Title: Chromobox 1 (CBX1) in Macaca mulatta

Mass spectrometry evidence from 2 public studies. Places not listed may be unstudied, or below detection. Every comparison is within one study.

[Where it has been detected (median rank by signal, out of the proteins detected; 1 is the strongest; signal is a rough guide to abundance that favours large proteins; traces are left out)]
- ovary — #480 of 4400 (1 study)
- uterus — #780 of 4800 (1 study)
- pituitary gland — #1100 of 7200 (1 study)
- thymus — #1200 of 6800 (1 study)
- spleen — #1200 of 6400 (1 study)
- lung — #1200 of 6200 (1 study)
- fallopian tube — #1200 of 6400 (1 study)
- ileocecum — #1500 of 5300 (1 study)
- thyroid gland — #1500 of 5000 (1 study)
- skin of back — #1600 of 5300 (1 study)
- stomach — #1800 of 6600 (1 study)
- adrenal gland — #2100 of 7100 (1 study)
- kidney — #2200 of 5900 (1 study)
- pancreas — #2300 of 5300 (1 study)
- frontal pole — #2400 of 6000 (1 study)
- cecum — #2600 of 6500 (1 study)
- supramarginal gyrus — #2500 of 6200 (1 study)
- hippocampus — #2700 of 5800 (1 study)
- superior temporal gyrus — #2900 of 6000 (1 study)
- femoral artery — #2300 of 3500 (1 study)
- hypothalamus — #3300 of 6100 (1 study)
- carotid artery — #2900 of 4500 (1 study)
- duodenum — #3300 of 5900 (1 study)
- liver — #3200 of 4900 (1 study)

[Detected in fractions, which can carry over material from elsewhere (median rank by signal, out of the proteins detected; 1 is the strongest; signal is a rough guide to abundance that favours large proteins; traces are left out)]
- prefrontal cortex, heat-stable fraction — #280 of 1200 (1 study)